**CL 18:2_18:2_18:2_18:4**

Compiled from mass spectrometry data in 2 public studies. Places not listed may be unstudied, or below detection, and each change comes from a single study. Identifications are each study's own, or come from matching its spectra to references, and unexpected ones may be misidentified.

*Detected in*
• kidney (Mus musculus) [2 studies]
• brown adipose tissue (Mus musculus) [1 study]
• skeletal muscle (Mus musculus) [1 study]
• liver (Mus musculus) [1 study]